OPG148 (DNA polymerase processivity factor component OPG148) in Vaccinia virus

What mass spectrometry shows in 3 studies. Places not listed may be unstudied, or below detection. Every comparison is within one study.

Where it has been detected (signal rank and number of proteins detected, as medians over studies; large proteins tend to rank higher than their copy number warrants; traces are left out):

- HFFF-TERT fibroblasts (Homo sapiens with Vaccinia virus): no. 2200 of 7200 (1 study)

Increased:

- vaccinia virus 6 h vs 18 h mock [human HFFF-TERT fibroblasts]: 9.2x (n=3)
- vaccinia virus 8 h vs 18 h mock [human HFFF-TERT fibroblasts]: 12x (n=3)
- vaccinia virus 12 h vs 18 h mock [human HFFF-TERT fibroblasts]: 13x (n=3)
- vaccinia virus 18 h vs 18 h mock [human HFFF-TERT fibroblasts]: 15x (n=3)
- vaccinia virus vs mock, both with AraC for 6 h [human HFFF-TERT fibroblasts]: 9.6x (n=3)
- vaccinia virus infection (18 h) vs mock [human HFFF-TERT fibroblasts, cell-surface glycoprotein enrichment]: 35x (n=2)
- vvDD-IL15 vaccinia virus infection vs mock [human PANC-1 pancreatic carcinoma cells]: 3.7x (n=4)
- vvDD-IL2 vaccinia virus infection vs mock [human PANC-1 pancreatic carcinoma cells]: 3.6x (n=4)